**Proteome of human foreskin fibroblasts (hFF line) (1 to 516 of 7231)**

Human foreskin fibroblasts from a commercial line were grown in serum-containing medium at low passage. They are the parental cells from which the hi12 induced pluripotent stem cell line was reprogrammed. Whole-cell protein extracts were analysed by TMT-labelled, fractionated LC-MS/MS.

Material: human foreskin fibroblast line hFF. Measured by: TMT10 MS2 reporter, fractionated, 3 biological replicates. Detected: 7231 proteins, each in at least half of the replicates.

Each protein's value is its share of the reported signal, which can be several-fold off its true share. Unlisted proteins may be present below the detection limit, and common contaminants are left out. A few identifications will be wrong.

rank	gene	name	share (%)
1	AHNAK	Neuroblast differentiation-associated protein AHNAK	1.2
2	PLEC	Plectin	1.2
3	VIM	Vimentin	0.94
4	MYH9	Myosin-9	0.87
5	FN1	Fibronectin	0.71
6	FLNA	Filamin-A	0.58
7	COL1A1	Collagen alpha-1(I) chain	0.42
8	COL6A3	Collagen alpha-3(VI) chain	0.42
9	RRBP1	Ribosome-binding protein 1	0.4
10	LMNA	Prelamin-A/C	0.39
11	FLNC	Filamin-C	0.39
12	DYNC1H1	Cytoplasmic dynein 1 heavy chain 1	0.39
13	TLN1	Talin-1	0.38
14	MYOF	Myoferlin	0.32
15	ACTB	Actin, cytoplasmic 1	0.31
16	FBN1	Fibrillin-1	0.3
17	COL1A2	Collagen alpha-2(I) chain	0.27
18	SPTAN1	Spectrin alpha chain, non-erythrocytic 1	0.27
19	TNC	Tenascin	0.27
20	VCL	Vinculin	0.25
21	ANXA2/ANXA2P2	Annexin A2	0.25
22	MAP4	Microtubule-associated protein 4	0.24
23	EEA1	Early endosome antigen 1	0.23
24	ACTN4	Alpha-actinin-4	0.23
25	LRP1	Prolow-density lipoprotein receptor-related protein 1	0.22
26	MSN	Moesin	0.22
27	MACF1	Microtubule actin crosslinking factor 1	0.21
28	IQGAP1	Ras GTPase-activating-like protein IQGAP1	0.21
29	CALD1	Caldesmon	0.21
30	AHNAK2	Protein AHNAK2	0.21
31	P4HB	Protein disulfide-isomerase	0.21
32	THBS1	Thrombospondin-1	0.2
33	TPM2	Tropomyosin beta chain	0.2
34	FLNB	Filamin-B	0.2
35	PRKDC	DNA-dependent protein kinase catalytic subunit	0.19
36	ANXA6	Annexin A6	0.19
37	DST	Dystonin	0.18
38	SPTBN1	Spectrin beta chain, non-erythrocytic 1	0.18
39	MAP1B	Microtubule-associated protein 1B	0.18
40	COL12A1	Collagen alpha-1(XII) chain	0.18
41	LMO7	LIM domain only protein 7	0.18
42	LGALS1	Galectin-1	0.18
43	ANPEP	Aminopeptidase N	0.17
44	HSPG2	Basement membrane-specific heparan sulfate proteoglycan core protein	0.17
45	MYLK	Myosin light chain kinase, smooth muscle	0.17
46	CKAP4	Cytoskeleton-associated protein 4	0.17
47	HSP90B1	Endoplasmin	0.16
48	CLTC	Clathrin heavy chain 1	0.16
49	EEF1A1/EEF1A1P5	Elongation factor 1-alpha 1	0.16
50	UTRN	Utrophin	0.15
51	PKM	Pyruvate kinase PKM	0.15
52	KTN1	Kinectin	0.15
53	MVP	Major vault protein	0.15
54	HSPA5	Endoplasmic reticulum chaperone BiP	0.15
55	MAP1A	Microtubule-associated protein 1A	0.15
56	GAPDH	Glyceraldehyde-3-phosphate dehydrogenase	0.14
57	ITGB1	Integrin beta-1	0.14
58	NUMA1	Nuclear mitotic apparatus protein 1	0.14
59	CAST	Calpastatin	0.14
60	KIF5B	Kinesin-1 heavy chain	0.14
61	AKAP12	A-kinase anchor protein 12	0.14
62	EEF2	Elongation factor 2	0.13
63	HSPA8	Heat shock cognate 71 kDa protein	0.13
64	HDLBP	Vigilin	0.13
65	ANXA5	Annexin A5	0.13
66	COL6A1	Collagen alpha-1(VI) chain	0.13
67	TPR	Nucleoprotein TPR	0.13
68	ANXA1	Annexin A1	0.12
69	EPRS1	Bifunctional glutamate/proline--tRNA ligase	0.12
70	ENO1	Alpha-enolase	0.12
71	CANX	Calnexin	0.12
72	FBN2	Fibrillin-2	0.12
73	HSP90AB1	Heat shock protein HSP 90-beta	0.12
74	HSPA9	Stress-70 protein, mitochondrial	0.12
75	ACTN1	Alpha-actinin-1	0.11
76	TAGLN	Transgelin	0.11
77	GOLGB1	Golgin subfamily B member 1	0.11
78	LIMA1	LIM domain and actin-binding protein 1	0.11
79	EIF3A	Eukaryotic translation initiation factor 3 subunit A	0.11
80	CALU	Calumenin	0.11
81	COPA	Coatomer subunit alpha	0.11
82	UACA	Uveal autoantigen with coiled-coil domains and ankyrin repeats	0.11
83	GCN1	Stalled ribosome sensor GCN1	0.11
84	TUBB4B	Tubulin beta-4B chain	0.1
85	RANBP2	E3 SUMO-protein ligase RanBP2	0.1
86	PPP1R12A	Protein phosphatase 1 regulatory subunit 12A	0.1
87	CTTN	Src substrate cortactin	0.1
88	PDIA3	Protein disulfide-isomerase A3	0.1
89	RAI14	Ankycorbin	0.099
90	NCL	Nucleolin	0.099
91	ANXA4	Annexin A4	0.099
92	MYH10	Myosin-10	0.099
93	CAP1	Adenylyl cyclase-associated protein 1	0.099
94	TUBA1A/TUBA3D/TUBA3C	Tubulin alpha-1A chain	0.099
95	MYO1B	Unconventional myosin-Ib	0.098
96	PDCD6IP	Programmed cell death 6-interacting protein	0.097
97	COL6A2	Collagen alpha-2(VI) chain	0.097
98	CLIP1	CAP-Gly domain-containing linker protein 1	0.097
99	MYO1C	Unconventional myosin-Ic	0.096
100	GOLGA4	Golgin subfamily A member 4	0.095
101	CKAP5	Cytoskeleton-associated protein 5	0.095
102	NES	Nestin	0.095
103	SERPINH1	Serpin H1	0.094
104	LASP1	LIM and SH3 domain protein 1	0.094
105	FBLN2	Fibulin-2	0.094
106	FKBP10	Peptidyl-prolyl cis-trans isomerase FKBP10	0.093
107	CALR	Calreticulin	0.092
108	IGF2R	Cation-independent mannose-6-phosphate receptor	0.092
109	TNKS1BP1	182 kDa tankyrase-1-binding protein	0.092
110	LRPPRC	Leucine-rich PPR motif-containing protein, mitochondrial	0.092
111	NIBAN2	Protein Niban 2	0.091
112	CORO1C	Coronin-1C	0.091
113	SND1	Staphylococcal nuclease domain-containing protein 1	0.091
114	CAVIN1	Caveolae-associated protein 1	0.091
115	SLK	STE20-like serine/threonine-protein kinase	0.09
116	EIF4G1	Eukaryotic translation initiation factor 4 gamma 1	0.09
117	TPM1	Tropomyosin 1	0.09
118	MARCKS	Myristoylated alanine-rich C-kinase substrate	0.089
119	CSPG4	Chondroitin sulfate proteoglycan 4	0.088
120	ALDH1A1	Aldehyde dehydrogenase 1A1	0.087
121	CD44	CD44 antigen	0.086
122	STAT1	Signal transducer and activator of transcription 1-alpha/beta	0.086
123	HUWE1	E3 ubiquitin-protein ligase HUWE1	0.085
124	UBR4	E3 ubiquitin-protein ligase UBR4	0.084
125	HSPB1	Heat shock protein beta-1	0.083
126	MME	Neprilysin	0.083
127	ROCK2	Rho-associated protein kinase 2	0.083
128	UBA1	Ubiquitin-like modifier-activating enzyme 1	0.083
129	PPIB	Peptidyl-prolyl cis-trans isomerase B	0.083
130	SYNE1	Nesprin-1	0.083
131	GOLGA3	Golgin subfamily A member 3	0.082
132	AARS1	Alanine--tRNA ligase, cytoplasmic	0.082
133	ALDH1L2	Mitochondrial 10-formyltetrahydrofolate dehydrogenase	0.081
134	TPM4	Tropomyosin alpha-4 chain	0.081
135	P4HA2	Prolyl 4-hydroxylase subunit alpha-2	0.081
136	PPIA	Peptidyl-prolyl cis-trans isomerase A	0.081
137	OPTN	Optineurin	0.081
138	DCTN1	Dynactin subunit 1	0.081
139	TAGLN2	Transgelin-2	0.081
140	ACLY	ATP-citrate synthase	0.08
141	SNRNP200	U5 small nuclear ribonucleoprotein 200 kDa helicase	0.08
142	CCN1	CCN family member 1	0.079
143	PLIN3	Perilipin-3	0.079
144	MPRIP	Myosin phosphatase Rho-interacting protein	0.079
145	LDHA	L-lactate dehydrogenase A chain	0.079
146	VCP	Transitional endoplasmic reticulum ATPase	0.079
147	DSP	Desmoplakin	0.079
148	IMMT	MICOS complex subunit MIC60	0.079
149	SYNCRIP	Heterogeneous nuclear ribonucleoprotein Q	0.079
150	HNRNPM	Heterogeneous nuclear ribonucleoprotein M	0.077
151	CUL4B	Cullin-4B	0.077
152	PLS3	Plastin-3	0.077
153	STIP1	Stress-induced-phosphoprotein 1	0.077
154	GSN	Gelsolin	0.077
155	CAPN2	Calpain-2 catalytic subunit	0.077
156	WDR1	WD repeat-containing protein 1	0.076
157	COL3A1	Collagen alpha-1(III) chain	0.076
158	G6PD	Glucose-6-phosphate 1-dehydrogenase	0.076
159	HSPA4	Heat shock 70 kDa protein 4	0.076
160	PDIA4	Protein disulfide-isomerase A4	0.076
161	ASPH	Aspartyl/asparaginyl beta-hydroxylase	0.076
162	CCT8	T-complex protein 1 subunit theta	0.076
163	GARS1	Glycine--tRNA ligase	0.075
164	HEXB	Beta-hexosaminidase subunit beta	0.075
165	CTNNA1	Catenin alpha-1	0.075
166	PTK7	Inactive tyrosine-protein kinase 7	0.074
167	SWAP70	Switch-associated protein 70	0.074
168	HSP90AA1	Heat shock protein HSP 90-alpha	0.074
169	GANAB	Neutral alpha-glucosidase AB	0.073
170	ROCK1	Rho-associated protein kinase 1	0.073
171	ALDOA	Fructose-bisphosphate aldolase A	0.073
172	RAD50	DNA repair protein RAD50	0.073
173	AP2B1	AP-2 complex subunit beta	0.073
174	ATP2A2	Sarcoplasmic/endoplasmic reticulum calcium ATPase 2	0.073
175	YARS1	Tyrosine--tRNA ligase, cytoplasmic	0.072
176	SMC2	Structural maintenance of chromosomes protein 2	0.072
177	MXRA5	Matrix-remodeling-associated protein 5	0.072
178	LRRFIP1	Leucine-rich repeat flightless-interacting protein 1	0.072
179	SEPTIN9	Septin-9	0.071
180	MKI67	Proliferation marker protein Ki-67	0.071
181	FASN	Fatty acid synthase	0.071
182	DSTN	Destrin	0.071
183	CFL1	Cofilin-1	0.07
184	COPG1	Coatomer subunit gamma-1	0.07
185	CAND1	Cullin-associated NEDD8-dissociated protein 1	0.07
186	PRRC2C	Protein PRRC2C	0.07
187	LMNB2	Lamin-B2	0.069
188	RNH1	Ribonuclease inhibitor	0.069
189	RPS27A	Ubiquitin-ribosomal protein eS31 fusion protein	0.069
190	RPN1	Dolichyl-diphosphooligosaccharide--protein glycosyltransferase subunit 1	0.068
191	FKBP9	Peptidyl-prolyl cis-trans isomerase FKBP9	0.068
192	TLN2	Talin-2	0.068
193	FYCO1	FYVE and coiled-coil domain-containing protein 1	0.068
194	PALM2AKAP2	PALM2-AKAP2 fusion protein	0.068
195	ATP2B4	Plasma membrane calcium-transporting ATPase 4	0.068
196	LARS1	Leucine--tRNA ligase, cytoplasmic	0.068
197	ATP5F1A	ATP synthase F(1) complex subunit alpha, mitochondrial	0.068
198	LMNB1	Lamin-B1	0.067
199	FAP	Prolyl endopeptidase FAP	0.067
200	ACTR3	Actin-related protein 3	0.067
201	CCT5	T-complex protein 1 subunit epsilon	0.066
202	NSF	Vesicle-fusing ATPase	0.066
203	TPM3	Tropomyosin 3	0.066
204	LAMC1	Laminin subunit gamma-1	0.065
205	HNRNPU	Heterogeneous nuclear ribonucleoprotein U	0.065
206	PSMD1	26S proteasome non-ATPase regulatory subunit 1	0.065
207	ERC1	ELKS/Rab6-interacting/CAST family member 1	0.065
208	TFRC	Transferrin receptor protein 1	0.065
209	E7EVH7	Kinesin light chain	0.064
210	CTSB	Cathepsin B	0.064
211	UGGT1	UDP-glucose:glycoprotein glucosyltransferase 1	0.064
212	HNRNPA2B1	Heterogeneous nuclear ribonucleoproteins A2/B1	0.064
213	HK1	Hexokinase-1	0.063
214	EIF4A1	Eukaryotic initiation factor 4A-I	0.063
215	EGFR	Epidermal growth factor receptor	0.063
216	PGK1	Phosphoglycerate kinase 1	0.063
217	SMC1A	Structural maintenance of chromosomes protein 1A	0.063
218	SMC3	Structural maintenance of chromosomes protein 3	0.062
219	LMCD1	LIM and cysteine-rich domains protein 1	0.062
220	TGFBI	Transforming growth factor-beta-induced protein ig-h3	0.062
221	AP2A1	AP-2 complex subunit alpha-1	0.062
222	IARS1	Isoleucine--tRNA ligase, cytoplasmic	0.062
223	PFN1	Profilin-1	0.062
224	MYO9B	Unconventional myosin-IXb	0.062
225	AP3B1	AP-3 complex subunit beta-1	0.061
226	SERPINB6	Serpin B6	0.061
227	NNT	NAD(P) transhydrogenase, mitochondrial	0.061
228	PYGB	Glycogen phosphorylase, brain form	0.061
229	DAB2	Disabled homolog 2	0.06
230	TRIO	Triple functional domain protein	0.059
231	H2BC12L/H2BC12	Histone H2B type F-S	0.059
232	RARS1	Arginine--tRNA ligase, cytoplasmic	0.059
233	LAMB1	Laminin subunit beta-1	0.059
234	PALLD	Palladin	0.059
235	COPB2	Coatomer subunit beta'	0.059
236	EIF4B	Eukaryotic translation initiation factor 4B	0.059
237	SFPQ	Splicing factor, proline- and glutamine-rich	0.059
238	DHX9	ATP-dependent RNA helicase A	0.059
239	SMC4	Structural maintenance of chromosomes protein 4	0.059
240	HADHA	Trifunctional enzyme subunit alpha, mitochondrial	0.059
241	CAV1	Caveolin-1	0.058
242	MRC2	C-type mannose receptor 2	0.058
243	EEF1D	Elongation factor 1-delta	0.058
244	NPM1	Nucleophosmin	0.058
245	COL5A1	Collagen alpha-1(V) chain	0.058
246	NQO1	NAD(P)H dehydrogenase [quinone] 1	0.058
247	FLII	Protein flightless-1 homolog	0.058
248	EHD2	EH domain-containing protein 2	0.057
249	S100A11	Protein S100-A11	0.057
250	CAPZB	F-actin-capping protein subunit beta	0.057
251	MTHFD1	C-1-tetrahydrofolate synthase, cytoplasmic	0.057
252	SRP72	Signal recognition particle subunit SRP72	0.057
253	S100A6	Protein S100-A6	0.057
254	IFI16	Gamma-interferon-inducible protein 16	0.057
255	GFPT1	Glutamine--fructose-6-phosphate aminotransferase [isomerizing] 1	0.057
256	SBDS	Ribosome maturation protein SBDS	0.057
257	YWHAE	14-3-3 protein epsilon	0.056
258	AP2M1	AP-2 complex subunit mu	0.056
259	ITGAV	Integrin alpha-V	0.056
260	MYL6	Myosin light polypeptide 6	0.056
261	YWHAZ	14-3-3 protein zeta/delta	0.056
262	HYOU1	Hypoxia up-regulated protein 1	0.056
263	ILF3	Interleukin enhancer-binding factor 3	0.056
264	HSPA2	Heat shock-related 70 kDa protein 2	0.056
265	UNC45A	Protein unc-45 homolog A	0.056
266	PA2G4	Proliferation-associated protein 2G4	0.056
267	HP1BP3	Heterochromatin protein 1-binding protein 3	0.056
268	SEC31A	Protein transport protein Sec31A	0.056
269	THOP1	Thimet oligopeptidase	0.055
270	RECQL	ATP-dependent DNA helicase Q1	0.055
271	PSMD2	26S proteasome non-ATPase regulatory subunit 2	0.055
272	CSDE1	Cold shock domain-containing protein E1	0.055
273	EIF5B	Eukaryotic translation initiation factor 5B	0.055
274	HOOK3	Protein Hook homolog 3	0.055
275	GBP1	Guanylate-binding protein 1	0.055
276	SEPTIN7	Septin-7	0.055
277	MATR3	Matrin-3	0.055
278	SNX6	Sorting nexin-6	0.055
279	A0A1W2PNV4	Actin-related protein 2/3 complex subunit 1A	0.054
280	SEPTIN11	Septin-11	0.054
281	RCN1	Reticulocalbin-1	0.054
282	CARS1	Cysteine--tRNA ligase, cytoplasmic	0.054
283	TKT	Transketolase	0.054
284	SPAG9	C-Jun-amino-terminal kinase-interacting protein 4	0.054
285	COTL1	Coactosin-like protein	0.054
286	MTDH	Protein LYRIC	0.053
287	TNS1	Tensin-1	0.053
288	CCT3	T-complex protein 1 subunit gamma	0.053
289	THRAP3	Thyroid hormone receptor-associated protein 3	0.053
290	USP14	Ubiquitin carboxyl-terminal hydrolase 14	0.053
291	FERMT2	Fermitin family homolog 2	0.053
292	NUP93	Nuclear pore complex protein Nup93	0.053
293	ARPC2	Actin-related protein 2/3 complex subunit 2	0.053
294	GSTO1	Glutathione S-transferase omega-1	0.053
295	PRPF8	Pre-mRNA-processing-splicing factor 8	0.053
296	MYL12A/MYL12B	Myosin regulatory light chain 12A	0.052
297	CSRP1	Cysteine and glycine-rich protein 1	0.052
298	EIF4G2	Eukaryotic translation initiation factor 4 gamma 2	0.052
299	CCDC80	Coiled-coil domain-containing protein 80	0.052
300	APPL2	DCC-interacting protein 13-beta	0.052
301	RNF213	E3 ubiquitin-protein ligase RNF213	0.052
302	RPL3	Large ribosomal subunit protein uL3	0.052
303	PSME1	Proteasome activator complex subunit 1	0.052
304	ATP2B1	Plasma membrane calcium-transporting ATPase 1	0.052
305	EPB41L2	Band 4.1-like protein 2	0.052
306	H1-5	Histone H1.5	0.052
307	GOLGA2	Golgin subfamily A member 2	0.052
308	XRCC5	X-ray repair cross-complementing protein 5	0.052
309	GLG1	Golgi apparatus protein 1	0.051
310	PFKP	ATP-dependent 6-phosphofructokinase, platelet type	0.051
311	P4HA1	Prolyl 4-hydroxylase subunit alpha-1	0.051
312	ANXA11	Annexin A11	0.051
313	UGDH	UDP-glucose 6-dehydrogenase	0.051
314	HSPA1B/HSPA1A	Heat shock 70 kDa protein 1B	0.051
315	ARCN1	Coatomer subunit delta	0.051
316	SEC24D	Protein transport protein Sec24D	0.051
317	PABPC1/PABPC3	Polyadenylate-binding protein 1	0.051
318	PSMD3	26S proteasome non-ATPase regulatory subunit 3	0.051
319	PDLIM7	PDZ and LIM domain protein 7	0.051
320	PGAM1	Phosphoglycerate mutase 1	0.051
321	CCT6A	T-complex protein 1 subunit zeta	0.05
322	TARS1	Threonine--tRNA ligase 1, cytoplasmic	0.05
323	RBMX	RNA-binding motif protein, X chromosome	0.05
324	CDC37	Hsp90 co-chaperone Cdc37	0.05
325	FHL2	Four and a half LIM domains protein 2	0.05
326	H4C1	Histone H4	0.05
327	EIF2S2	Eukaryotic translation initiation factor 2 subunit 2	0.05
328	NIBAN1	Protein Niban 1	0.05
329	HARS1	Histidine--tRNA ligase, cytoplasmic	0.05
330	ATP1A1	Sodium/potassium-transporting ATPase subunit alpha-1	0.05
331	PRDX1	Peroxiredoxin-1	0.05
332	HGS	Hepatocyte growth factor-regulated tyrosine kinase substrate	0.05
333	SRP68	Signal recognition particle subunit SRP68	0.05
334	DARS1	Aspartate--tRNA ligase, cytoplasmic	0.05
335	SSB	Lupus La protein	0.05
336	DNM1L	Dynamin-1-like protein	0.049
337	SERPINB2	Plasminogen activator inhibitor 2	0.049
338	SQOR	Sulfide:quinone oxidoreductase, mitochondrial	0.049
339	LUZP1	Leucine zipper protein 1	0.049
340	HSPH1	Heat shock protein 105 kDa	0.049
341	TGM2	Protein-glutamine gamma-glutamyltransferase 2	0.049
342	TALDO1	Transaldolase	0.049
343	RACK1	Small ribosomal subunit protein RACK1	0.049
344	NME2	Nucleoside diphosphate kinase B	0.049
345	CLIC4	Chloride intracellular channel protein 4	0.049
346	GPI	Glucose-6-phosphate isomerase	0.049
347	ILK	Scaffold protein ILK	0.049
348	TMF1	TATA element modulatory factor	0.049
349	CD109	CD109 antigen	0.049
350	RPS3A	Small ribosomal subunit protein eS1	0.049
351	USO1	General vesicular transport factor p115	0.049
352	SH3GL1	Endophilin-A2	0.048
353	CCT7	T-complex protein 1 subunit eta	0.048
354	MYO18A	Unconventional myosin-XVIIIa	0.048
355	LOXL2	Lysyl oxidase homolog 2	0.048
356	PPP2R1A	Serine/threonine-protein phosphatase 2A 65 kDa regulatory subunit A alpha isoform	0.048
357	ATIC	Bifunctional purine biosynthesis protein ATIC	0.048
358	ATL3	Atlastin-3	0.048
359	TRIOBP	TRIO and F-actin-binding protein	0.048
360	RPS3	Small ribosomal subunit protein uS3	0.048
361	DDX3X	ATP-dependent RNA helicase DDX3X	0.048
362	EZR	Ezrin	0.048
363	UAP1	UDP-N-acetylhexosamine pyrophosphorylase	0.047
364	USP9X	Ubiquitin carboxyl-terminal hydrolase 9X	0.047
365	SEPTIN2	Septin-2	0.047
366	COPB1	Coatomer subunit beta	0.047
367	CEP170	Centrosomal protein of 170 kDa	0.047
368	PRKAR1A	cAMP-dependent protein kinase type I-alpha regulatory subunit	0.047
369	DIAPH1	Protein diaphanous homolog 1	0.047
370	EIF3C	Eukaryotic translation initiation factor 3 subunit C	0.047
371	INF2	Inverted formin-2	0.047
372	USP5	Ubiquitin carboxyl-terminal hydrolase 5	0.047
373	ESYT1	Extended synaptotagmin-1	0.047
374	LGALS3	Galectin-3	0.047
375	TAX1BP1	Tax1-binding protein 1	0.047
376	DPYSL2	Dihydropyrimidinase-related protein 2	0.046
377	RDX	Radixin	0.046
378	DDX1	ATP-dependent RNA helicase DDX1	0.046
379	VPS35	Vacuolar protein sorting-associated protein 35	0.046
380	NARS1	Asparagine--tRNA ligase, cytoplasmic	0.046
381	GDI2	Rab GDP dissociation inhibitor beta	0.046
382	GCC2	GRIP and coiled-coil domain-containing protein 2	0.046
383	CCT4	T-complex protein 1 subunit delta	0.046
384	ECPAS	Proteasome adapter and scaffold protein ECM29	0.046
385	PSMC2	26S proteasome regulatory subunit 7	0.045
386	ITPR3	Inositol 1,4,5-trisphosphate-gated calcium channel ITPR3	0.045
387	CSE1L	Exportin-2	0.045
388	YWHAH	14-3-3 protein eta	0.045
389	CCT2	T-complex protein 1 subunit beta	0.045
390	NAA15	N-alpha-acetyltransferase 15, NatA auxiliary subunit	0.045
391	DYNC1I2	Cytoplasmic dynein 1 intermediate chain 2	0.045
392	TCP1	T-complex protein 1 subunit alpha	0.045
393	MAP7D1	MAP7 domain-containing protein 1	0.045
394	WASHC2C	WASH complex subunit 2C	0.045
395	SPATS2L	SPATS2-like protein	0.045
396	TOP2A	DNA topoisomerase 2-alpha	0.045
397	PDIA6	Protein disulfide-isomerase A6	0.045
398	DDX46	Probable ATP-dependent RNA helicase DDX46	0.045
399	LAMB2	Laminin subunit beta-2	0.044
400	HNRNPC	Heterogeneous nuclear ribonucleoprotein C	0.044
401	DDX5	Probable ATP-dependent RNA helicase DDX5	0.044
402	CDC42BPB	Serine/threonine-protein kinase MRCK beta	0.044
403	TGFB1I1	Transforming growth factor beta-1-induced transcript 1 protein	0.044
404	ERBIN	Erbin	0.044
405	RPL4	Large ribosomal subunit protein uL4	0.044
406	SNX9	Sorting nexin-9	0.044
407	RAB7A	Ras-related protein Rab-7a	0.044
408	GLUD1	Glutamate dehydrogenase 1, mitochondrial	0.044
409	PAPSS2	Bifunctional 3'-phosphoadenosine 5'-phosphosulfate synthase 2	0.044
410	EEF1G	Elongation factor 1-gamma	0.044
411	PRKCSH	Glucosidase 2 subunit beta	0.044
412	MYO1D	Unconventional myosin-Id	0.043
413	TXNDC5	Thioredoxin domain-containing protein 5	0.043
414	SRPRA	Signal recognition particle receptor subunit alpha	0.043
415	RABEP1	Rab GTPase-binding effector protein 1	0.043
416	TUBB3	Tubulin beta-3 chain	0.043
417	TRIP11	Thyroid receptor-interacting protein 11	0.043
418	CNN2	Calponin-2	0.043
419	FSCN1	Fascin	0.043
420	ZYX	Zyxin	0.043
421	NUCB1	Nucleobindin-1	0.043
422	S100A10	Protein S100-A10	0.043
423	ACTC1	Actin, alpha cardiac muscle 1	0.043
424	PITRM1	Presequence protease, mitochondrial	0.043
425	HNRNPA1/HNRNPA1L3/HNRNPA1L2	Heterogeneous nuclear ribonucleoprotein A1	0.043
426	DPP4	Dipeptidyl peptidase 4	0.043
427	RSL1D1	Ribosomal L1 domain-containing protein 1	0.043
428	SARS1	Serine--tRNA ligase, cytoplasmic	0.043
429	RPS10	Small ribosomal subunit protein eS10	0.042
430	BCAP31	B-cell receptor-associated protein 31	0.042
431	CTNND1	Catenin delta-1	0.042
432	XRCC6	X-ray repair cross-complementing protein 6	0.042
433	FSTL1	Follistatin-related protein 1	0.042
434	VASP	Vasodilator-stimulated phosphoprotein	0.042
435	ATAD3B	ATPase family AAA domain-containing protein 3B	0.042
436	LMOD1	Leiomodin-1	0.042
437	DDB1	DNA damage-binding protein 1	0.042
438	TPI1	Triosephosphate isomerase	0.042
439	NCKAP1	Nck-associated protein 1	0.042
440	KHSRP	Far upstream element-binding protein 2	0.042
441	KIF23	Kinesin-like protein KIF23	0.042
442	CAPN1	Calpain-1 catalytic subunit	0.042
443	ARHGDIA	Rho GDP-dissociation inhibitor 1	0.042
444	HMGN2	Non-histone chromosomal protein HMG-17	0.042
445	HECTD1	E3 ubiquitin-protein ligase HECTD1	0.042
446	PTPN23	Tyrosine-protein phosphatase non-receptor type 23	0.042
447	EIF4G3	Eukaryotic translation initiation factor 4 gamma 3	0.042
448	UBTF	Nucleolar transcription factor 1	0.042
449	BOD1L1	Biorientation of chromosomes in cell division protein 1-like 1	0.042
450	TES	Testin	0.041
451	TPP2	Tripeptidyl-peptidase 2	0.041
452	NOTCH2	Neurogenic locus notch homolog protein 2	0.041
453	SERPINE2	Glia-derived nexin	0.041
454	PPP1R18	Phostensin	0.041
455	IPO5	Importin-5	0.041
456	SF3B1	Splicing factor 3B subunit 1	0.041
457	RAP1B/RAP1BL	Ras-related protein Rap-1b	0.041
458	HSPD1	60 kDa heat shock protein, mitochondrial	0.041
459	TCOF1	Treacle protein	0.041
460	CTSK	Cathepsin K	0.041
461	WARS1	Tryptophan--tRNA ligase, cytoplasmic	0.041
462	SF3B2	Splicing factor 3B subunit 2	0.041
463	HNRNPD	Heterogeneous nuclear ribonucleoprotein D0	0.041
464	KRT7	Keratin, type II cytoskeletal 7	0.041
465	EIF3B	Eukaryotic translation initiation factor 3 subunit B	0.041
466	FILIP1L	Filamin A-interacting protein 1-like	0.041
467	NEXN	Nexilin	0.041
468	PDGFRB	Platelet-derived growth factor receptor beta	0.041
469	TPD52L2	Tumor protein D54	0.041
470	ARHGEF2	Rho guanine nucleotide exchange factor 2	0.04
471	NUDC	Nuclear migration protein nudC	0.04
472	KPNB1	Importin subunit beta-1	0.04
473	SAFB	Scaffold attachment factor B1	0.04
474	NPEPPS	Puromycin-sensitive aminopeptidase	0.04
475	STOM	Stomatin	0.04
476	ATXN2L	Ataxin-2-like protein	0.04
477	RPS4X	Small ribosomal subunit protein eS4, X isoform	0.04
478	RTCB	RNA-splicing ligase RtcB homolog	0.04
479	IKBIP	Inhibitor of nuclear factor kappa-B kinase-interacting protein	0.04
480	GART	Trifunctional purine biosynthetic protein adenosine-3	0.04
481	CHD4	Chromodomain-helicase-DNA-binding protein 4	0.04
482	SUCLG2	Succinate--CoA ligase [GDP-forming] subunit beta, mitochondrial	0.04
483	AKAP9	A-kinase anchor protein 9	0.04
484	NT5E	5'-nucleotidase	0.04
485	BAZ1B	Tyrosine-protein kinase BAZ1B	0.04
486	ACTR2	Actin-related protein 2	0.04
487	ANLN	Anillin	0.04
488	HNRNPA3	Heterogeneous nuclear ribonucleoprotein A3	0.04
489	MTCL1	Microtubule cross-linking factor 1	0.04
490	ANXA7	Annexin A7	0.039
491	ABCF1	ATP-binding cassette sub-family F member 1	0.039
492	FHL1	Four and a half LIM domains protein 1	0.039
493	SYNE2	Nesprin-2	0.039
494	NONO	Non-POU domain-containing octamer-binding protein	0.039
495	TP53BP1	TP53-binding protein 1	0.039
496	MYO6	Unconventional myosin-VI	0.039
497	EMILIN1	EMILIN-1	0.039
498	PXDN	Peroxidasin homolog	0.039
499	LRRC59	Leucine-rich repeat-containing protein 59	0.039
500	LETM1	Mitochondrial proton/calcium exchanger protein	0.039
501	YWHAG	14-3-3 protein gamma	0.039
502	CPNE3	Copine-3	0.039
503	PRPF6	Pre-mRNA-processing factor 6	0.039
504	PGM1	Phosphoglucomutase-1	0.039
505	SERBP1	SERPINE1 mRNA-binding protein 1	0.039
506	OGDH	2-oxoglutarate dehydrogenase complex component E1	0.039
507	CDC42	Cell division control protein 42 homolog	0.039
508	PLOD1	Procollagen-lysine,2-oxoglutarate 5-dioxygenase 1	0.039
509	UBA6	Ubiquitin-like modifier-activating enzyme 6	0.039
510	OGA	Protein O-GlcNAcase	0.038
511	COLGALT1	Procollagen galactosyltransferase 1	0.038
512	DNAJC13	DnaJ homolog subfamily C member 13	0.038
513	ACIN1	Apoptotic chromatin condensation inducer in the nucleus	0.038
514	RUVBL2	RuvB-like 2	0.038
515	MICAL1	[F-actin]-monooxygenase MICAL1	0.038
516	PLOD3	Multifunctional procollagen lysine hydroxylase and glycosyltransferase LH3	0.038

The top of the list is typical of mesenchymal cells: vimentin, AHNAK, plectin and non-muscle myosin, together with the extracellular matrix proteins fibronectin, type I, VI and XII collagens, fibrillin-1, tenascin and thrombospondin-1.